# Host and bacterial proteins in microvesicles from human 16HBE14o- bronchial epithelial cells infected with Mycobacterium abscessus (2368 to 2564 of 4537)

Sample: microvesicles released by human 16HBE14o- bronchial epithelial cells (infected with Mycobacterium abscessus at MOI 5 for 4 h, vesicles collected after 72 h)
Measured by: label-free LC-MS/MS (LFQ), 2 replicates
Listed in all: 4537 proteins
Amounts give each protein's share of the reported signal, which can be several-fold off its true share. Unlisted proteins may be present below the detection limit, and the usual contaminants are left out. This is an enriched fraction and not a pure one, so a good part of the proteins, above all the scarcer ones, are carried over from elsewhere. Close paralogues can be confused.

| gene | name | matched species | share (ppm) | detected in | annotated in |
| --- | --- | --- | --- | --- | --- |
| NDUFS1 | NADH-ubiquinone oxidoreductase 75 kDa subunit, mitochondrial | Homo sapiens | 56 | 2/2 | mitochondrion |
| CLPTM1 | Putative lipid scramblase CLPTM1 | Homo sapiens | 56 | 2/2 | membrane |
| MAB_0130 | Hydrolase | Mycobacteroides abscessus | 56 | 2/2 |  |
| MAB_0175 | Antigen 85-C | Mycobacteroides abscessus | 56 | 2/2 |  |
| TSTD1 | Thiosulfate:glutathione sulfurtransferase | Homo sapiens | 56 | 2/2 | cytoplasm and perinuclear region |
| ATG3 | Ubiquitin-like-conjugating enzyme ATG3 | Homo sapiens | 56 | 2/2 | cytoplasm |
| UFD1 | Ubiquitin recognition factor in ER-associated degradation protein 1 | Homo sapiens | 56 | 2/2 | nucleus and cytoplasm |
| CNOT1 | CCR4-NOT transcription complex subunit 1 | Homo sapiens | 56 | 2/2 | cytoplasm and p-body |
| MAB_2618 | Nucleic-acid-binding protein containing a Zn-ribbon | Mycobacteroides abscessus | 56 | 2/2 |  |
| MAB_3879 | ABC1 atypical kinase-like domain-containing protein | Mycobacteroides abscessus | 56 | 2/2 |  |
| SKIC8 | Superkiller complex protein 8 | Homo sapiens | 56 | 2/2 | nucleus and cytoplasm |
| TOMM6 | Mitochondrial import receptor subunit TOM6 homolog | Homo sapiens | 56 | 2/2 | mitochondrion |
| MAGT1 | Dolichyl-diphosphooligosaccharide--protein glycosyltransferase subunit MAGT1 | Homo sapiens | 56 | 2/2 | cell membrane and endoplasmic reticulum |
| GLOD4 | Glyoxalase domain containing 4 | Homo sapiens | 56 | 2/2 |  |
| EPHX1 | Epoxide hydrolase 1 | Homo sapiens | 56 | 2/2 | microsome membrane and endoplasmic reticulum |
| TNFAIP3 | Tumor necrosis factor alpha-induced protein 3 | Homo sapiens | 55 | 2/2 | cytoplasm and nucleus |
| RPA3 | Replication protein A 14 kDa subunit | Homo sapiens | 55 | 2/2 | nucleus |
| SARNP | SAP domain-containing ribonucleoprotein | Homo sapiens | 55 | 2/2 | nucleus |
| PPIH | Peptidyl-prolyl cis-trans isomerase H | Homo sapiens | 55 | 2/2 | nucleus and cytoplasm |
| PPP4C | Serine/threonine-protein phosphatase 4 catalytic subunit | Homo sapiens | 55 | 2/2 | cytoplasm and nucleus |
| metG | Methionine--tRNA ligase | Mycobacteroides abscessus | 55 | 2/2 |  |
| rnc | Ribonuclease 3 | Mycobacteroides abscessus | 55 | 2/2 |  |
| MAB_2123 | Peptide synthetase MbtF | Mycobacteroides abscessus | 55 | 2/2 |  |
| PUF60 | Poly(U)-binding-splicing factor PUF60 | Homo sapiens | 55 | 2/2 | nucleus |
| MRPL27 | Large ribosomal subunit protein bL27m | Homo sapiens | 55 | 2/2 | mitochondrion |
| MAB_0484 | Hydrolase/esterase/lipase | Mycobacteroides abscessus | 55 | 2/2 |  |
| BAG6 | Large proline-rich protein BAG6 | Homo sapiens | 55 | 2/2 | cytoplasm and cytosol |
| MAB_1483 | Metallo-beta-lactamase domain-containing protein | Mycobacteroides abscessus | 55 | 2/2 |  |
| ELOVL1 | Very long chain fatty acid elongase 1 | Homo sapiens | 55 | 2/2 | endoplasmic reticulum |
| HINT2 | Adenosine 5'-monophosphoramidase HINT2 | Homo sapiens | 55 | 2/2 | mitochondrion |
| SF3B6 | Splicing factor 3B subunit 6 | Homo sapiens | 55 | 2/2 | nucleus |
| MAB_4828c | Uncharacterized protein | Mycobacteroides abscessus | 55 | 2/2 |  |
| AP1G1 | AP-1 complex subunit gamma-1 | Homo sapiens | 55 | 2/2 | Golgi and cytoplasmic vesicle |
| CTPS2 | CTP synthase 2 | Homo sapiens | 55 | 2/2 |  |
| MAB_0189c | Probable arabinosyltransferase C | Mycobacteroides abscessus | 55 | 2/2 |  |
| MAB_0152 | Ankyrin-like protein | Mycobacteroides abscessus | 55 | 2/2 |  |
| DSG2 | Desmoglein-2 | Homo sapiens | 55 | 2/2 | cell membrane and cell junction |
| RAE1 | mRNA export factor RAE1 | Homo sapiens | 55 | 2/2 | cytoplasm and nucleus |
| ADAR | Double-stranded RNA-specific adenosine deaminase | Homo sapiens | 55 | 2/2 | cytoplasm and nucleus |
| MAB_2264c | Ectoine hydroxylase | Mycobacteroides abscessus | 55 | 2/2 |  |
| VBP1 | Prefoldin subunit 3 | Homo sapiens | 55 | 2/2 | cytoplasm and nucleus |
| MAB_0614 | Probable acyl-CoA dehydrogenase FadE | Mycobacteroides abscessus | 55 | 2/2 |  |
| HIBADH | 3-hydroxyisobutyrate dehydrogenase, mitochondrial | Homo sapiens | 55 | 2/2 | mitochondrion |
| argH | Argininosuccinate lyase | Mycobacteroides abscessus | 55 | 2/2 | cytoplasm |
| CHCHD2/CHCHD2P9 | Coiled-coil-helix-coiled-coil-helix domain-containing protein 2 | Homo sapiens | 55 | 2/2 | nucleus and mitochondrion |
| VTA1 | Vacuolar protein sorting-associated protein VTA1 homolog | Homo sapiens | 55 | 2/2 | cytoplasm and endosome membrane |
| MAB_4294 | Alanine aminotransferase | Mycobacteroides abscessus | 55 | 2/2 |  |
| aroA | 3-phosphoshikimate 1-carboxyvinyltransferase | Mycobacteroides abscessus | 55 | 2/2 |  |
| PPM1G | Protein phosphatase 1G | Homo sapiens | 55 | 2/2 | cytoplasm and membrane |
| EIF2B3 | Translation initiation factor eIF2B subunit gamma | Homo sapiens | 55 | 2/2 | cytoplasm and cytosol |
| MAB_0718c | NAD-dependent epimerase/dehydratase | Mycobacteroides abscessus | 55 | 2/2 |  |
| MAB_1480 | O-phosphoserine sulfhydrylase | Mycobacteroides abscessus | 55 | 2/2 |  |
| ATP6V1E1 | V-type proton ATPase subunit E 1 | Homo sapiens | 55 | 2/2 | apical cell membrane and cytoplasmic vesicle |
| MAB_2838c | Cytoplasmic peptidase PepQ | Mycobacteroides abscessus | 55 | 2/2 |  |
| add | Adenosine deaminase | Mycobacteroides abscessus | 55 | 2/2 |  |
| SLC39A14 | Metal cation symporter ZIP14 | Homo sapiens | 54 | 2/2 | cell membrane and apical cell membrane |
| SNRPA1 | U2 small nuclear ribonucleoprotein A' | Homo sapiens | 54 | 2/2 | nucleus |
| DCTPP1 | dCTP pyrophosphatase 1 | Homo sapiens | 54 | 2/2 | mitochondrion and nucleus |
| MAB_4934c | Poly(A) polymerase PcnA | Mycobacteroides abscessus | 54 | 2/2 |  |
| MAB_0378 | propanoyl-CoA C-acyltransferase | Mycobacteroides abscessus | 54 | 2/2 |  |
| LAMTOR1 | Ragulator complex protein LAMTOR1 | Homo sapiens | 54 | 2/2 | lysosome and late endosome membrane |
| ACAD9 | Complex I assembly factor ACAD9, mitochondrial | Homo sapiens | 54 | 2/2 | mitochondrion |
| FHL2 | Four and a half LIM domains protein 2 | Homo sapiens | 54 | 2/2 | cytoplasm and nucleus |
| PSMD10 | 26S proteasome non-ATPase regulatory subunit 10 | Homo sapiens | 54 | 2/2 | cytoplasm and nucleus |
| TPP2 | Tripeptidyl-peptidase 2 | Homo sapiens | 54 | 2/2 | cytoplasm and nucleus |
| PKP2 | Plakophilin-2 | Homo sapiens | 54 | 2/2 | nucleus and cell junction |
| MAB_4115c | Membrane protein, MmpL | Mycobacteroides abscessus | 54 | 2/2 |  |
| MAB_4591 | Phosphotyrosine protein phosphatase | Mycobacteroides abscessus | 54 | 2/2 |  |
| CUL3 | Cullin-3 | Homo sapiens | 54 | 2/2 | nucleus and Golgi |
| USP9X | Ubiquitin carboxyl-terminal hydrolase 9X | Homo sapiens | 54 | 2/2 | cytoplasm and cytosol |
| RRP1 | Ribosomal RNA processing protein 1 homolog A | Homo sapiens | 54 | 2/2 | nucleus and nucleolus |
| LIN7C | Protein lin-7 homolog C | Homo sapiens | 54 | 2/2 | cell membrane and basolateral cell membrane |
| MAB_3494c | Cupin type-2 domain-containing protein | Mycobacteroides abscessus | 54 | 2/2 |  |
| PDCD5 | Programmed cell death protein 5 | Homo sapiens | 54 | 2/2 |  |
| MTCH2 | Mitochondrial carrier homolog 2 | Homo sapiens | 54 | 2/2 | mitochondrion |
| SPR | Sepiapterin reductase | Homo sapiens | 54 | 2/2 | cytoplasm |
| LYPLA2 | Acyl-protein thioesterase 2 | Homo sapiens | 54 | 2/2 | cytoplasm |
| CLPB | Mitochondrial disaggregase | Homo sapiens | 54 | 2/2 | mitochondrion |
| GTF2I | General transcription factor II-I | Homo sapiens | 54 | 2/2 | cytoplasm and nucleus |
| RAB43 | Ras-related protein Rab-43 | Homo sapiens | 54 | 2/2 | cytoplasmic vesicle and phagosome |
| MAB_4624 | Phenylacetic acid degradation protein | Mycobacteroides abscessus | 54 | 2/2 |  |
| PSAT1 | Phosphoserine aminotransferase | Homo sapiens | 54 | 2/2 |  |
| hemE | Uroporphyrinogen decarboxylase | Mycobacteroides abscessus | 54 | 2/2 |  |
| MAB_0421 | Possible membrane-associated serine protease | Mycobacteroides abscessus | 54 | 2/2 |  |
| MAB_2897c | HIT domain-containing protein | Mycobacteroides abscessus | 54 | 2/2 |  |
| MSMO1 | Methylsterol monooxygenase 1 | Homo sapiens | 54 | 2/2 | endoplasmic reticulum |
| COPS5 | COP9 signalosome complex subunit 5 | Homo sapiens | 54 | 2/2 | cytoplasm and cytosol |
| MAB_0643 | Short-chain dehydrogenase/reductase | Mycobacteroides abscessus | 54 | 2/2 |  |
| MAB_4585c | Putative S-adenosyl-L-methionine-dependent methyltransferase MAB_4585c | Mycobacteroides abscessus | 54 | 2/2 |  |
| NPTN | Neuroplastin | Homo sapiens | 54 | 2/2 | cell membrane and postsynaptic density |
| METAP2 | Methionine aminopeptidase 2 | Homo sapiens | 54 | 2/2 | cytoplasm |
| MAB_0208 | MarR-family transcriptional regulator | Mycobacteroides abscessus | 54 | 2/2 |  |
| SDC4 | Syndecan-4 | Homo sapiens | 54 | 2/2 | membrane and secreted |
| thyX | Flavin-dependent thymidylate synthase | Mycobacteroides abscessus | 54 | 2/2 |  |
| BAX | Apoptosis regulator BAX | Homo sapiens | 54 | 2/2 | mitochondrion and cytoplasm |
| CGN | Cingulin | Homo sapiens | 54 | 2/2 | cell junction and tight junction |
| hisD | Histidinol dehydrogenase | Mycobacteroides abscessus | 53 | 2/2 |  |
| DOHH | Deoxyhypusine hydroxylase | Homo sapiens | 53 | 1/2 |  |
| BLMH | Bleomycin hydrolase | Homo sapiens | 53 | 2/2 | cytoplasm and cytoplasmic granule |
| DCXR | L-xylulose reductase | Homo sapiens | 53 | 2/2 | membrane |
| DDX23 | Probable ATP-dependent RNA helicase DDX23 | Homo sapiens | 53 | 2/2 | nucleus and chromosome |
| MAB_2154c | Thioesterase-like superfamily protein | Mycobacteroides abscessus | 53 | 2/2 |  |
| TUBG1/TUBG2 | Tubulin gamma-1 chain | Homo sapiens | 53 | 2/2 | cytoplasm and cytoskeleton |
| MAB_4930 | TIGR03084 family protein | Mycobacteroides abscessus | 53 | 2/2 |  |
| APOL2 | Apolipoprotein L2 | Homo sapiens | 53 | 2/2 | cytoplasm |
| LAMB3 | Laminin subunit beta-3 | Homo sapiens | 53 | 2/2 | secreted and extracellular space |
| PRKAR1A | cAMP-dependent protein kinase type I-alpha regulatory subunit | Homo sapiens | 53 | 2/2 | cell membrane |
| MAB_2997c | RecG wedge domain-containing protein | Mycobacteroides abscessus | 53 | 2/2 |  |
| MRPS17 | Small ribosomal subunit protein uS17m | Homo sapiens | 53 | 2/2 | mitochondrion |
| TMEM167A | Protein kish-A | Homo sapiens | 53 | 2/2 | Golgi |
| NDUFA5 | NADH dehydrogenase [ubiquinone] 1 alpha subcomplex subunit 5 | Homo sapiens | 53 | 2/2 | mitochondrion |
| MAB_2755c | Glutathione synthase/ribosomal protein S6 modification enzyme | Mycobacteroides abscessus | 53 | 2/2 |  |
| MAB_1852c | Hypothetical isochorismatase hydrolase | Mycobacteroides abscessus | 53 | 2/2 |  |
| MAB_3939 | Deazaflavin-dependent nitroreductase family protein | Mycobacteroides abscessus | 53 | 2/2 |  |
| SLFN11 | Schlafen family member 11 | Homo sapiens | 53 | 2/2 | nucleus and chromosome |
| ATXN2L | Ataxin-2-like protein | Homo sapiens | 53 | 2/2 | membrane and cytoplasm |
| RNF114 | E3 ubiquitin-protein ligase RNF114 | Homo sapiens | 53 | 2/2 | cytoplasm and nucleus |
| UAP1 | UDP-N-acetylhexosamine pyrophosphorylase | Homo sapiens | 53 | 2/2 | cytoplasm and cytosol |
| MAB_3779 | dTDP-glucose 4,6-dehydratase | Mycobacteroides abscessus | 53 | 2/2 |  |
| AP1M2 | AP-1 complex subunit mu-2 | Homo sapiens | 53 | 2/2 | Golgi and cytoplasmic vesicle |
| AGPS | Alkyldihydroxyacetonephosphate synthase, peroxisomal | Homo sapiens | 53 | 2/2 | peroxisome |
| POR | NADPH--cytochrome P450 reductase | Homo sapiens | 53 | 2/2 | endoplasmic reticulum |
| MAB_3903 | NAD(P)H nitroreductase acg | Mycobacteroides abscessus | 53 | 2/2 |  |
| STK3 | Serine/threonine-protein kinase 3 | Homo sapiens | 53 | 2/2 | cytoplasm and nucleus |
| CD2AP | CD2-associated protein | Homo sapiens | 53 | 2/2 | cytoplasm and cytoskeleton |
| ACO1 | Cytoplasmic aconitate hydratase | Homo sapiens | 53 | 2/2 | cytoplasm and cytosol |
| MAB_3658c | Peptidase/amidohydrolase | Mycobacteroides abscessus | 53 | 2/2 |  |
| MAB_0960 | Metallo-beta-lactamase domain-containing protein | Mycobacteroides abscessus | 53 | 2/2 |  |
| prfA | Peptide chain release factor 1 | Mycobacteroides abscessus | 53 | 2/2 | cytoplasm |
| UBAP2L | Ubiquitin-associated protein 2-like | Homo sapiens | 53 | 2/2 | nucleus and chromosome |
| MAB_4047c | Sensory transduction protein RegX3 | Mycobacteroides abscessus | 52 | 2/2 |  |
| BZW2 | eIF5-mimic protein 1 | Homo sapiens | 52 | 2/2 | cytoplasm |
| MAB_2995 | Trk system potassium uptake protein TrkA | Mycobacteroides abscessus | 52 | 2/2 |  |
| PPME1 | Protein phosphatase methylesterase 1 | Homo sapiens | 52 | 2/2 |  |
| AIFM1 | Apoptosis-inducing factor 1, mitochondrial | Homo sapiens | 52 | 2/2 | mitochondrion and cytoplasm |
| MAB_0578c | Trehalose phosphatase | Mycobacteroides abscessus | 52 | 2/2 |  |
| FAM98B | Protein FAM98B | Homo sapiens | 52 | 2/2 | nucleus and cytoplasm |
| GGH | Gamma-glutamyl hydrolase | Homo sapiens | 52 | 2/2 | secreted and extracellular space |
| OCIAD1 | OCIA domain-containing protein 1 | Homo sapiens | 52 | 2/2 | endosome |
| dnaA | Chromosomal replication initiator protein DnaA | Mycobacteroides abscessus | 52 | 2/2 | cytoplasm |
| PLOD1 | Procollagen-lysine,2-oxoglutarate 5-dioxygenase 1 | Homo sapiens | 52 | 2/2 | rough endoplasmic reticulum membrane |
| MAB_2970c | Polyketide cyclase / dehydrase and lipid transport | Mycobacteroides abscessus | 52 | 2/2 |  |
| MAB_3514c | Possible transmembrane cation transporter | Mycobacteroides abscessus | 52 | 2/2 |  |
| EIF2B4 | Translation initiation factor eIF2B subunit delta | Homo sapiens | 52 | 2/2 | cytoplasm and cytosol |
| NDUFV1 | NADH dehydrogenase [ubiquinone] flavoprotein 1, mitochondrial | Homo sapiens | 52 | 2/2 | mitochondrion |
| SRSF11 | Serine/arginine-rich splicing factor 11 | Homo sapiens | 52 | 2/2 | nucleus |
| MAB_4695c | Glycosyltransferase/rhamnosyltransferase | Mycobacteroides abscessus | 52 | 2/2 |  |
| MAB_0661 | Long chain fatty acid-coA ligase | Mycobacteroides abscessus | 52 | 2/2 |  |
| MAB_4300 | Hydrolase, alpha/beta fold | Mycobacteroides abscessus | 52 | 2/2 |  |
| MAB_3948 | VOC domain-containing protein | Mycobacteroides abscessus | 52 | 2/2 |  |
| MAB_2320c | Recombinase RecA | Mycobacteroides abscessus | 52 | 2/2 |  |
| P4HA2 | Prolyl 4-hydroxylase subunit alpha-2 | Homo sapiens | 52 | 2/2 | endoplasmic reticulum |
| DRG1 | Developmentally-regulated GTP-binding protein 1 | Homo sapiens | 52 | 2/2 | nucleus and cytoplasm |
| SPTLC1 | Serine palmitoyltransferase 1 | Homo sapiens | 52 | 2/2 | endoplasmic reticulum |
| EIF2B2 | Translation initiation factor eIF2B subunit beta | Homo sapiens | 52 | 2/2 | cytoplasm and cytosol |
| MAB_3625c | Conserved hypothetical transmembrane protein | Mycobacteroides abscessus | 52 | 2/2 |  |
| NAPRT | Nicotinate phosphoribosyltransferase | Homo sapiens | 52 | 2/2 | cytoplasm and cytosol |
| SLC35B2 | Adenosine 3'-phospho 5'-phosphosulfate transporter 1 | Homo sapiens | 52 | 2/2 | Golgi |
| MAB_2314c | Beta-lactamase-like | Mycobacteroides abscessus | 52 | 2/2 |  |
| MAB_2743 | 27 kDa lipoprotein antigen | Mycobacteroides abscessus | 52 | 2/2 |  |
| OCIAD2 | OCIA domain-containing protein 2 | Homo sapiens | 52 | 2/2 | endosome and mitochondrion |
| MAB_4336 | Probable acyl-CoA dehydrogenase FadE | Mycobacteroides abscessus | 52 | 2/2 |  |
| MTX2 | Metaxin-2 | Homo sapiens | 52 | 2/2 | mitochondrion |
| ABCD3 | ATP-binding cassette sub-family D member 3 | Homo sapiens | 52 | 2/2 | peroxisome |
| MAB_0185c | Probable arabinosyltransferase B | Mycobacteroides abscessus | 52 | 2/2 |  |
| ANLN | Anillin | Homo sapiens | 52 | 2/2 | nucleus and cytoplasm |
| SNRNP40 | U5 small nuclear ribonucleoprotein 40 kDa protein | Homo sapiens | 52 | 2/2 | nucleus |
| SULT2B1 | Sulfotransferase 2B1 | Homo sapiens | 52 | 2/2 | cytoplasm and cytosol |
| MAB_4013c | Exopolyphosphatase 1 | Mycobacteroides abscessus | 52 | 2/2 |  |
| NDUFA8 | NADH dehydrogenase [ubiquinone] 1 alpha subcomplex subunit 8 | Homo sapiens | 52 | 2/2 | mitochondrion |
| LPCAT2 | Lysophosphatidylcholine acyltransferase 2 | Homo sapiens | 52 | 2/2 | endoplasmic reticulum and Golgi |
| MAB_1872c | DoxX family protein | Mycobacteroides abscessus | 51 | 2/2 |  |
| MAB_0924c | Organic hydroperoxide resistance protein/OsmC-like protein | Mycobacteroides abscessus | 51 | 2/2 |  |
| PLAU | Urokinase-type plasminogen activator | Homo sapiens | 51 | 2/2 | secreted |
| PBK | Lymphokine-activated killer T-cell-originated protein kinase | Homo sapiens | 51 | 2/2 |  |
| glmU | Bifunctional protein GlmU | Mycobacteroides abscessus | 51 | 2/2 |  |
| DDRGK1 | DDRGK domain-containing protein 1 | Homo sapiens | 51 | 2/2 | endoplasmic reticulum |
| FBLIM1 | Filamin-binding LIM protein 1 | Homo sapiens | 51 | 2/2 | cell junction and focal adhesion |
| TOP2A | DNA topoisomerase 2-alpha | Homo sapiens | 51 | 2/2 | cytoplasm and nucleus |
| EML4 | Echinoderm microtubule-associated protein-like 4 | Homo sapiens | 51 | 2/2 | cytoplasm and cytoskeleton |
| CSNK2A2 | Casein kinase II subunit alpha' | Homo sapiens | 51 | 2/2 | nucleus and cytoplasm |
| GLS | Glutaminase kidney isoform, mitochondrial | Homo sapiens | 51 | 2/2 | mitochondrion and cytoplasm |
| MAB_1186c | 3-hydroxyisobutyrate dehydrogenase | Mycobacteroides abscessus | 51 | 2/2 |  |
| MAB_3660 | Purine nucleoside phosphorylase | Mycobacteroides abscessus | 51 | 2/2 |  |
| LNPEP | Leucyl-cystinyl aminopeptidase | Homo sapiens | 51 | 2/2 | cell membrane and secreted |
| MAB_0166 | Acyltransferase | Mycobacteroides abscessus | 51 | 2/2 |  |
| TXNDC12 | Thioredoxin domain-containing protein 12 | Homo sapiens | 51 | 2/2 | endoplasmic reticulum |
| MAB_2472c | Transcriptional regulator, MarR family | Mycobacteroides abscessus | 51 | 2/2 |  |
| MAB_3161c | Alpha/beta hydrolase | Mycobacteroides abscessus | 51 | 2/2 |  |
| MAB_4169 | Possible lipid carrier protein or keto acyl-COA thiolase | Mycobacteroides abscessus | 51 | 2/2 |  |
| GCSH | Glycine cleavage system H protein, mitochondrial | Homo sapiens | 51 | 2/2 | mitochondrion |
| MAB_3759c | Type VII secretion protein EccB | Mycobacteroides abscessus | 51 | 2/2 |  |
| MAB_4140 | Activator of Hsp90 ATPase homologue 1/2-like C-terminal domain-containing protein | Mycobacteroides abscessus | 51 | 2/2 |  |
| MAB_3834c | Possible L-lactate dehydrogenase (Cytochrome) LldD1 | Mycobacteroides abscessus | 51 | 2/2 |  |
| MAB_0879 | HTH-type transcriptional regulator MarR | Mycobacteroides abscessus | 51 | 2/2 |  |
| AKR1A1 | Aldo-keto reductase family 1 member A1 | Homo sapiens | 51 | 2/2 | cytoplasm and cytosol |
| CD151 | CD151 antigen | Homo sapiens | 51 | 1/2 | cell membrane |